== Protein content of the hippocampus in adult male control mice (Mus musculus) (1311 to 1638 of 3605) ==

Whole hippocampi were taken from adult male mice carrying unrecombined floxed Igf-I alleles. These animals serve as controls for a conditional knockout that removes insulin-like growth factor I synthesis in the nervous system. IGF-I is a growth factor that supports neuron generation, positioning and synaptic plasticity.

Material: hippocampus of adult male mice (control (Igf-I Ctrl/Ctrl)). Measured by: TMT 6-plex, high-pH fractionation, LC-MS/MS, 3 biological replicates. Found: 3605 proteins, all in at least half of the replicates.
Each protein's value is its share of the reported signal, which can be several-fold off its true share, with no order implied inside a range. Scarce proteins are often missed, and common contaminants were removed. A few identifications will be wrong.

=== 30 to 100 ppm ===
symbol	protein id	protein
Acaca	Q5SWU9	Acetyl-CoA carboxylase 1
Acad8	Q9D7B6	Isobutyryl-CoA dehydrogenase, mitochondrial
Acad9	Q8JZN5	Complex I assembly factor ACAD9, mitochondrial
Acadm	P45952	Medium-chain specific acyl-CoA dehydrogenase, mitochondrial
Acadsb	Q9DBL1	Short/branched chain specific acyl-CoA dehydrogenase, mitochondrial
Acadvl	P50544	Very long-chain specific acyl-CoA dehydrogenase, mitochondrial
Acan	Q61282	Aggrecan core protein
Acat2	Q8CAY6	Acetyl-CoA acetyltransferase, cytosolic
Acsf2	Q8VCW8	Medium-chain acyl-CoA ligase ACSF2, mitochondrial
Actbl2	Q8BFZ3	Beta-actin-like protein 2
Acyp1	P56376	Acylphosphatase-1
Adam11	Q9R1V4	Disintegrin and metalloproteinase domain-containing protein 11
Adam23	Q9R1V7	Disintegrin and metalloproteinase domain-containing protein 23
Adap1	E9PY16	ArfGAP with dual PH domains 1
Adcy5	P84309	Adenylate cyclase type 5
Adgrl1	Q80TR1	Adhesion G protein-coupled receptor L1
Adgrl3	D3YU23	Latrophilin-3
Akr7a2	Q8CG76	Aflatoxin B1 aldehyde reductase member 2
Akt1	P31750	RAC-alpha serine/threonine-protein kinase
Aldh3a2	P47740	Aldehyde dehydrogenase family 3 member A2
Aldh4a1	Q8CHT0	Delta-1-pyrroline-5-carboxylate dehydrogenase, mitochondrial
Ankfy1	Q810B6	Rabankyrin-5
Apex1	P28352	DNA repair nuclease/redox regulator APEX1
Appl1	Q8K3H0	DCC-interacting protein 13-alpha
Aprt	P08030	Adenine phosphoribosyltransferase
Aqp4	P55088	Aquaporin-4
Arhgap23	Q69ZH9	Rho GTPase-activating protein 23
Arhgap35	Q91YM2	Rho GTPase-activating protein 35
Arhgap39	P59281	Rho GTPase-activating protein 39
Arhgap44	Q5SSM3	Rho GTPase-activating protein 44
Arhgap5	P97393	Rho GTPase-activating protein 5
Arhgef11	Q68FM7	Rho guanine nucleotide exchange factor 11
Armt1	A6H630	Damage-control phosphatase ARMT1
Asl	Q91YI0	Argininosuccinate lyase
Aspa	Q8R3P0	Aspartoacylase
Atp1b3	P97370	Sodium/potassium-transporting ATPase subunit beta-3
Atp5mf	P56135	ATP synthase F(0) complex subunit f, mitochondrial
Atp5mj	P56379	ATP synthase F(0) complex subunit j, mitochondrial
Bag6	Q9Z1R2	Large proline-rich protein BAG6
Bcap31	Q61335	B-cell receptor-associated protein 31
Bcas3	Q8CCN5	BCAS3 microtubule associated cell migration factor
Bcat1	P24288	Branched-chain-amino-acid aminotransferase, cytosolic
Bcl2l13	P59017	Bcl-2-like protein 13
Bclaf1	Q8K019	Bcl-2-associated transcription factor 1
Bgn/Dcn	P28653	Biglycan
Blvra	Q9CY64	Biliverdin reductase A
Braf	P28028	Serine/threonine-protein kinase B-raf
C1qb	P14106	Complement C1q subcomponent subunit B
Cacna2d3	Q9Z1L5	Voltage-dependent calcium channel subunit alpha-2/delta-3
Cadm4	Q8R464	Cell adhesion molecule 4
Capn5	O08688	Calpain-5
Caprin1	Q60865	Caprin-1
Ccar2	Q8VDP4	Cell cycle and apoptosis regulator protein 2
Ccdc177	Q3UHB8	Coiled-coil domain-containing protein 177
Ccny	Q8BGU5	Cyclin-Y
Cds2	Q99L43	Phosphatidate cytidylyltransferase 2
Cep170b	Q80U49	Centrosomal protein of 170 kDa protein B
Chordc1	Q9D1P4	Cysteine and histidine-rich domain-containing protein 1
Ciapin1	Q8WTY4	Anamorsin
Clcn3	P51791	H(+)/Cl(-) exchange transporter 3
Clspn	Q80YR7	Claspin
Cnksr2	Q80YA9	Connector enhancer of kinase suppressor of ras 2
Cntn2	Q61330	Contactin-2
Col1a2	Q01149	Collagen alpha-2(I) chain
Copb1	Q9JIF7	Coatomer subunit beta
Copb2	O55029	Coatomer subunit beta'
Cops4	O88544	COP9 signalosome complex subunit 4
Coq6	Q8R1S0	Ubiquinone biosynthesis monooxygenase COQ6, mitochondrial
Cpeb2/Cpeb3	Q812E0	Cytoplasmic polyadenylation element-binding protein 2
Cpne7	Q0VE82	Copine-7
Ctnnd1	P30999	Catenin delta-1
Cul4b	A2A432	Cullin-4B
Cul5	Q9D5V5	Cullin-5
Cyb5r3	Q9DCN2	NADH-cytochrome b5 reductase 3
Dctn5	Q9QZB9	Dynactin subunit 5
Ddost	O54734	Dolichyl-diphosphooligosaccharide--protein glycosyltransferase 48 kDa subunit
Ddx19a	Q61655	ATP-dependent RNA helicase DDX19A
Dennd11	Q3UHG7	DENN domain-containing protein 11
Dgkg	Q91WG7	Diacylglycerol kinase gamma
Dhx15	O35286	ATP-dependent RNA helicase DHX15
Dlgap4	B1AZP2	Disks large-associated protein 4
Dock10	Q8BZN6	Dedicator of cytokinesis protein 10
Dock4	P59764	Dedicator of cytokinesis protein 4
Dtd1	Q9DD18	D-aminoacyl-tRNA deacylase 1
Dusp3	Q9D7X3	Dual specificity protein phosphatase 3
Dync1li2	Q6PDL0	Cytoplasmic dynein 1 light intermediate chain 2
Eci1	P42125	Enoyl-CoA delta isomerase 1, mitochondrial
Ecpas	Q6PDI5	Proteasome adapter and scaffold protein ECM29
Eea1	Q8BL66	Early endosome antigen 1
Eif3c	Q8R1B4	Eukaryotic translation initiation factor 3 subunit C
Eif3e	P60229	Eukaryotic translation initiation factor 3 subunit E
Eif3g	Q9Z1D1	Eukaryotic translation initiation factor 3 subunit G
Eif4e	P63073	Eukaryotic translation initiation factor 4E
Eif5	P59325	Eukaryotic translation initiation factor 5
Elfn2	Q68FM6	Protein phosphatase 1 regulatory subunit 29
Elmo2	Q8BHL5	Engulfment and cell motility protein 2
Eml2	Q7TNG5	Echinoderm microtubule-associated protein-like 2
Endod1	Q8C522	Endonuclease domain-containing 1 protein
Exoc7	O35250	Exocyst complex component 7
Farp1	F8VPU2	FERM, ARHGEF and pleckstrin domain-containing protein 1
Fbxl16	A2RT62	F-box/LRR-repeat protein 16
Fbxo2	Q80UW2	F-box only protein 2
Fis1	Q9CQ92	Mitochondrial fission 1 protein
Fkbp2	P45878	Peptidyl-prolyl cis-trans isomerase FKBP2
Fxyd7	P59648	FXYD domain-containing ion transport regulator 7
Fyn/Yes1	P39688	Tyrosine-protein kinase Fyn
Gaa	P70699	Lysosomal alpha-glucosidase
Gabra1/Gabra2/Gabra5	P62812	Gamma-aminobutyric acid receptor subunit alpha-1
Gak	Q99KY4	Cyclin-G-associated kinase
Gart	Q64737	Trifunctional purine biosynthetic protein adenosine-3
Gas7	Q60780	Growth arrest-specific protein 7
Gcdh	Q60759	Glutaryl-CoA dehydrogenase, mitochondrial
Glrx	Q9QUH0	Glutaredoxin-1
Gmppb	Q8BTZ7	Mannose-1-phosphate guanylyltransferase catalytic subunit beta
Gnai1	B2RSH2	Guanine nucleotide-binding protein G(i) subunit alpha-1
Gnaz	O70443	Guanine nucleotide-binding protein G(z) subunit alpha
Gnl1	P36916	Guanine nucleotide-binding protein-like 1
Gpr37l1	Q99JG2	G-protein coupled receptor 37-like 1
Grin2a	P35436	Glutamate receptor ionotropic, NMDA 2A
Grk2	Q99MK8	Beta-adrenergic receptor kinase 1
Grm2	Q14BI2	Metabotropic glutamate receptor 2
Gsk3a	Q2NL51	Glycogen synthase kinase-3 alpha
Gss	P51855	Glutathione synthetase
Hexb	P20060	Beta-hexosaminidase subunit beta
Hint2	Q9D0S9	Adenosine 5'-monophosphoramidase HINT2
Hnrnph3	D3YWT1	Heterogeneous nuclear ribonucleoprotein H3
Hnrnpll	Q921F4	Heterogeneous nuclear ribonucleoprotein L-like
Hpcal1	P62748	Hippocalcin-like protein 1
Ide	Q9JHR7	Insulin-degrading enzyme
Ilf3	Q9Z1X4	Interleukin enhancer-binding factor 3
Inpp1	P49442	Inositol polyphosphate 1-phosphatase
Ist1	Q9CX00	IST1 homolog
Jup	Q02257	Junction plakoglobin
Kalrn	A2CG49	Kalirin
Kcna2	P63141	Potassium voltage-gated channel subfamily A member 2
Kctd12	Q6WVG3	BTB/POZ domain-containing protein KCTD12
Kctd16	Q5DTY9	BTB/POZ domain-containing protein KCTD16
Kif3a	P28741	Kinesin-like protein KIF3A
Kif5b	Q61768	Kinesin-1 heavy chain
Klc2	O88448	Kinesin light chain 2
Kpna3	O35344	Importin subunit alpha-4
Kpna4	O35343	Importin subunit alpha-3
Kras/Nras	P32883	GTPase KRas
Ksr1	Q61097	Kinase suppressor of Ras 1
Lama5	Q61001	Laminin subunit alpha-5
Lancl1	O89112	Glutathione S-transferase LANCL1
Lin7c	O88952	Protein lin-7 homolog C
Lmo7	E9PYI7	LIM domain only 7
Lrrc59	Q922Q8	Leucine-rich repeat-containing protein 59
Luc7l2	Q7TNC4	Putative RNA-binding protein Luc7-like 2
Lxn	P70202	Latexin
Lyst	P97412	Lysosomal-trafficking regulator
Map2k6	P70236	Dual specificity mitogen-activated protein kinase kinase 6
Map6d1	Q14BB9	MAP6 domain-containing protein 1
Mcat	Q8R3F5	Malonyl-CoA-acyl carrier protein transacylase, mitochondrial
Mki67	E9PVX6	Proliferation marker protein Ki-67
Mmut	P16332	Methylmalonyl-CoA mutase, mitochondrial
Mpc2	Q9D023	Mitochondrial pyruvate carrier 2
Mpp1	P70290	55 kDa erythrocyte membrane protein
Mpp3	O88910	MAGUK p55 subfamily member 3
Msn	P26041	Moesin
Mtarc2	Q922Q1	Mitochondrial amidoxime reducing component 2
Mthfd1l	Q3V3R1	Monofunctional C1-tetrahydrofolate synthase, mitochondrial
Mtor	Q9JLN9	Serine/threonine-protein kinase mTOR
Myo6	Q64331	Unconventional myosin-VI
Ncs1	Q8BNY6	Neuronal calcium sensor 1
Ndufa11	Q9D8B4	NADH dehydrogenase [ubiquinone] 1 alpha subcomplex subunit 11
Ndufab1	Q9CR21	Acyl carrier protein, mitochondrial
Ndufv3	Q3U422	NADH:ubiquinone oxidoreductase core subunit V3
Necab2	Q91ZP9	N-terminal EF-hand calcium-binding protein 2
Nedd4l	Q8CFI0	E3 ubiquitin-protein ligase NEDD4-like
Nif3l1	Q9EQ80	NIF3-like protein 1
Nisch	Q80TM9	Nischarin
Nme1	P15532	Nucleoside diphosphate kinase A
Nmt1	O70310	Glycylpeptide N-tetradecanoyltransferase 1
Nptxr	Q99J85	Neuronal pentraxin receptor
Nrxn3	Q6P9K9	Neurexin-3
Ntrk2	P15209	BDNF/NT-3 growth factors receptor
Nucb1	Q02819	Nucleobindin-1
Nudt2	P56380	Bis(5'-nucleosyl)-tetraphosphatase [asymmetrical]
Numbl	O08919	Numb-like protein
Opa3	Q505D7	Optic atrophy 3 protein homolog
Osbp	Q3B7Z2	Oxysterol-binding protein 1
Pafah1b3	Q61205	Platelet-activating factor acetylhydrolase IB subunit alpha1
Pak2	Q8CIN4	Serine/threonine-protein kinase PAK 2
Pcyt2	Q922E4	Ethanolamine-phosphate cytidylyltransferase
Pdk1	Q8BFP9	[Pyruvate dehydrogenase (acetyl-transferring)] kinase isozyme 1, mitochondrial
Pdpk1	Q9Z2A0	3-phosphoinositide-dependent protein kinase 1
Pex5l	D3YYH0	PEX5-related protein
Pfdn1	Q9CWM4	Prefoldin subunit 1
Pgam5	Q8BX10	Serine/threonine-protein phosphatase PGAM5, mitochondrial
Pgls	Q9CQ60	6-phosphogluconolactonase
Phactr1	Q2M3X8	Phosphatase and actin regulator 1
Phlpp2	Q8BXA7	PH domain leucine-rich repeat-containing protein phosphatase 2
Pi4k2a	Q2TBE6	Phosphatidylinositol 4-kinase type 2-alpha
Picalm	Q7M6Y3	Phosphatidylinositol-binding clathrin assembly protein
Pip4k2a	O70172	Phosphatidylinositol 5-phosphate 4-kinase type-2 alpha
Pitpnm2	Q6ZPQ6	Membrane-associated phosphatidylinositol transfer protein 2
Plbd2	Q3TCN2	Putative phospholipase B-like 2
Pld3	O35405	5'-3' exonuclease PLD3
Plpp3	Q99JY8	Phospholipid phosphatase 3
Pmm1	O35621	Phosphomannomutase 1
Pmpca	Q9DC61	Mitochondrial-processing peptidase subunit alpha
Pnn	O35691	Pinin
Ppfia2	Q8BSS9	Liprin-alpha-2
Ppm1a	P49443	Protein phosphatase 1A
Ppp1r12c	Q3UMT1	Protein phosphatase 1 regulatory subunit 12C
Ppp1r1a	Q9ERT9	Protein phosphatase 1 regulatory subunit 1A
Ppt1	O88531	Palmitoyl-protein thioesterase 1
Prdx3	P20108	Thioredoxin-dependent peroxide reductase, mitochondrial
Prex1	Q69ZK0	Phosphatidylinositol 3,4,5-trisphosphate-dependent Rac exchanger 1 protein
Prmt1	Q9JIF0	Protein arginine N-methyltransferase 1
Prmt5	Q8CIG8	Protein arginine N-methyltransferase 5
Prrt3	Q6PE13	Proline-rich transmembrane protein 3
Psd	Q5DTT2	PH and SEC7 domain-containing protein 1
Psma2	P49722	Proteasome subunit alpha type-2
Psme1	P97371	Proteasome activator complex subunit 1
Ptbp2	Q91Z31	Polypyrimidine tract-binding protein 2
Ptgds	O09114	Prostaglandin-H2 D-isomerase
Ptpn23	Q6PB44	Tyrosine-protein phosphatase non-receptor type 23
Ptpra	P18052	Receptor-type tyrosine-protein phosphatase alpha
Ptprd	Q64487	Receptor-type tyrosine-protein phosphatase delta
Rab1b	Q9D1G1	Ras-related protein Rab-1B
Rab21	P35282	Ras-related protein Rab-21
Rab4b	Q91ZR1	Ras-related protein Rab-4B
Rab5c	P35278	Ras-related protein Rab-5C
Rabgap1	A2AWA9	Rab GTPase-activating protein 1
Rala	P63321	Ras-related protein Ral-A
Ranbp1	P34022	Ran-specific GTPase-activating protein
Ranbp2	Q9ERU9	E3 SUMO-protein ligase RanBP2
Rapgef4	Q9EQZ6	Rap guanine nucleotide exchange factor 4
Rars1	Q9D0I9	Arginine--tRNA ligase, cytoplasmic
Rasgrp2	Q9QUG9	RAS guanyl-releasing protein 2
Rbbp7	Q60973	Histone-binding protein RBBP7
Rhob	P62746	Rho-related GTP-binding protein RhoB
Rnmt	Q9D0L8	mRNA cap guanine-N(7) methyltransferase
Rpl18	P35980	Large ribosomal subunit protein eL18
Rpl24	Q8BP67	Large ribosomal subunit protein eL24
Rpl26	P61255	Large ribosomal subunit protein uL24
Rpl32	P62911	Large ribosomal subunit protein eL32
Rpl35a	O55142	Large ribosomal subunit protein eL33
Rpl5	P47962	Large ribosomal subunit protein uL18
Rpl9	P51410	Large ribosomal subunit protein uL6
Rplp2	P99027	Large ribosomal subunit protein P2
Rps14	P62264	Small ribosomal subunit protein uS11
Rps8	P62242	Small ribosomal subunit protein eS8
Rraga	Q80X95	Ras-related GTP-binding protein A
RTRAF	Q9CQE8	RNA transcription, translation and transport factor protein
Ruvbl1	P60122	RuvB-like 1
Rwdd1	Q9CQK7	RWD domain-containing protein 1
S100a13	P97352	Protein S100-A13
Sarnp	Q9D1J3	SAP domain-containing ribonucleoprotein
Scg5	P12961	Neuroendocrine protein 7B2
Sdr39u1	Q5M8N4	Epimerase family protein SDR39U1
Sec24c	A0A286YDI8	SEC24 homolog C, COPII coat complex component
Serpina3k	A0A0R4J0I1	Serine (or cysteine) peptidase inhibitor, clade A, member 3K
Serpinb6	Q60854	Serpin B6
Sf3b2	Q3UJB0	Splicing factor 3B subunit 2
Sfxn1	Q99JR1	Sideroflexin-1
Sgta	Q8BJU0	Small glutamine-rich tetratricopeptide repeat-containing protein alpha
Sh2d5	Q8JZW5	SH2 domain-containing protein 5
Shroom2	A2ALU4	Protein Shroom2
Skt	A2AQ25	Sickle tail protein
Slc12a2	P55012	Solute carrier family 12 member 2
Slc25a46	Q9CQS4	Mitochondrial outer membrane protein SLC25A46
Slc2a1	P17809	Solute carrier family 2, facilitated glucose transporter member 1
Slc38a3	Q9DCP2	Sodium-coupled neutral amino acid transporter 3
Slk	O54988	STE20-like serine/threonine-protein kinase
Smarcc2	Q6PDG5	SWI/SNF complex subunit SMARCC2
Sms	P97355	Spermine synthase
Snap29	Q9ERB0	Synaptosomal-associated protein 29
Sncg	Q9Z0F7	Gamma-synuclein
Snph	Q80U23	Syntaphilin
Snrnp200	Q6P4T2	U5 small nuclear ribonucleoprotein 200 kDa helicase
Snta1	Q61234	Alpha-1-syntrophin
Sord	Q64442	Sorbitol dehydrogenase
Spag9	Q58A65	C-Jun-amino-terminal kinase-interacting protein 4
Srgap2	Q91Z67	SLIT-ROBO Rho GTPase-activating protein 2
Sri	Q6P069	Sorcin
Srrt	Q99MR6	Serrate RNA effector molecule homolog
Srsf10	Q9R0U0	Serine/arginine-rich splicing factor 10
Srsf6/Srsf4	Q3TWW8	Serine/arginine-rich splicing factor 6
Ssb	P32067	Lupus La protein homolog
Sst	P60041	Somatostatin
Stam	P70297	Signal transducing adapter molecule 1
Stk39	Q9Z1W9	STE20/SPS1-related proline-alanine-rich protein kinase
Strip1/Strip2	Q8C079	Striatin-interacting protein 1
Strn	O55106	Striatin
Sumo2/Sumo3	P61957	Small ubiquitin-related modifier 2
Synpr	Q8BGN8	Synaptoporin
Tbc1d10b	Q8BHL3	TBC1 domain family member 10B
Tecr	Q9CY27	Very-long-chain enoyl-CoA reductase
Th	P24529	Tyrosine 3-monooxygenase
Timm10	P62073	Mitochondrial import inner membrane translocase subunit Tim10
Timm13	P62075	Mitochondrial import inner membrane translocase subunit Tim13
Timm50	Q9D880	Mitochondrial import inner membrane translocase subunit TIM50
Timm8b	P62077	Mitochondrial import inner membrane translocase subunit Tim8 B
Tjp1	P39447	Tight junction protein 1
Tjp2	Q9Z0U1	Tight junction protein 2
Tmed10	Q9D1D4	Transmembrane emp24 domain-containing protein 10
Tmem11	Q8BK08	Transmembrane protein 11, mitochondrial
Tmx2	Q9D710	Thioredoxin-related transmembrane protein 2
Tnks1bp1	P58871	182 kDa tankyrase-1-binding protein
Tomm34	Q9CYG7	Mitochondrial import receptor subunit TOM34
Tpd52l2	Q9CYZ2	Tumor protein D54
Tpm2	P58774	Tropomyosin beta chain
Trap1	Q9CQN1	Heat shock protein 75 kDa, mitochondrial
Trappc3	O55013	Trafficking protein particle complex subunit 3
Trappc4	Q9ES56	Trafficking protein particle complex subunit 4
Tsn	Q62348	Translin
Ttc39c	Q8VE09	Tetratricopeptide repeat protein 39C
Txndc17	Q9CQM5	Thioredoxin domain-containing protein 17
Txndc9	Q9CQ79	Thioredoxin domain-containing protein 9
Txnrd1	Q9JMH6	Thioredoxin reductase 1, cytoplasmic
Ube2k	P61087	Ubiquitin-conjugating enzyme E2 K
Unc13a	Q4KUS2	Protein unc-13 homolog A
Upf1	Q9EPU0	Regulator of nonsense transcripts 1
Vgf	Q0VGU4	Neurosecretory protein VGF
Vps13a	Q5H8C4	Intermembrane lipid transfer protein VPS13A
Vps16	Q920Q4	Vacuolar protein sorting-associated protein 16 homolog
Vps18	Q8R307	Vacuolar protein sorting-associated protein 18 homolog
Vps53	Q8CCB4	Vacuolar protein sorting-associated protein 53 homolog
Vwa5a	Q99KC8	von Willebrand factor A domain-containing protein 5A
Wdfy3	Q6VNB8	WD repeat and FYVE domain-containing protein 3
Wfs1	P56695	Wolframin
Wipf3	P0C7L0	WAS/WASL-interacting protein family member 3
Wipi2	Q80W47	WD repeat domain phosphoinositide-interacting protein 2
Zfyve26	Q5DU37	Zinc finger FYVE domain-containing protein 26